Pseudomonas aeruginosa PA14_01020 (Type VI secretion system contractile sheath large subunit) [A0A0H2ZJR5]

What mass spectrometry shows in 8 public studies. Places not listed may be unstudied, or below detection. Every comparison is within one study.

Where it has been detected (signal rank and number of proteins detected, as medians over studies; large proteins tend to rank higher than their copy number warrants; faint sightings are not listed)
- cultured cells | #940 of 2600 (6 studies, 580 to 1300)
- pellicle biofilm | #890 of 1800 (1 study)

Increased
- Pseudomonas aeruginosa PA14 liquid cultures; 6 h vs 1 h of growth: 1.9x (n=4)